== Rattus norvegicus Syne2 (Nesprin-2) [A0A8I5ZNW6] ==

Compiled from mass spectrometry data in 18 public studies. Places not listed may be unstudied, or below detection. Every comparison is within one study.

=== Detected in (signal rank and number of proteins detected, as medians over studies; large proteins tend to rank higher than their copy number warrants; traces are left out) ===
neurointermediate lobe of pituitary: #440 of 7400 (2 studies, 280 to 600)
R28 cells: #690 of 4200 (1 study)
lung: #1400 of 7600 (2 studies, 1100 to 1700)
Sertoli cells: #1400 of 4400 (1 study)
testis: #1600 of 5600 (1 study)
kidney: #1900 of 6200 (2 studies, 1600 to 2200)
bone marrow mesenchymal stromal cells: #2000 of 7300 (1 study)
spermatids: #1800 of 4200 (1 study)
spermatocytes: #2200 of 4300 (1 study)
heart: #2600 of 5500 (2 studies, 780 to 4400)
glomerulus: #2900 of 6200 (1 study)
INS-1E cells: #3700 of 10000 (1 study)
astrocytes: #2200 of 3700 (1 study)
kidney tubules: #3200 of 5900 (1 study)
left atrium: #3100 of 5600 (1 study)
PC12 cells: #2600 of 3900 (1 study)
spinal cord: #3800 of 7100 (1 study)
right atrium: #3600 of 5700 (1 study)
cultured neuronal cells: #3800 of 6300 (1 study)

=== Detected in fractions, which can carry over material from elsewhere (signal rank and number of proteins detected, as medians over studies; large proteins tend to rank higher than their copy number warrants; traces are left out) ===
INS-1E cells, nucleus: #1000 of 9300 (1 study)

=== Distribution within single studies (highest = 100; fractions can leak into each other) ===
kidney 100, testis 94, lung 77
fractions of INS-1E cells: nucleus 100, whole 12, membranes 10, cytoplasm 4

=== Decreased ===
rat INS-1E insulinoma cells | thapsigargin 200 nM (24 h) vs untreated | 1.7x (n=2)

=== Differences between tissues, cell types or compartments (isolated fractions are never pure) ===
Rattus norvegicus INS-1E cells | cytoplasm vs total lysate | 4.4x lower (n=3)
Rattus norvegicus INS-1E cells | nucleus vs total lysate | 7.7x higher (n=3)

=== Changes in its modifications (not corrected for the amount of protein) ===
S6458 phosphorylation (A0A5P8DHK3): rat cardiac cells in an in vitro model of myocardial hypertrophy and fibrosis | myocardial hypertrophy and fibrosis model vs control | 1.9x higher (n=3)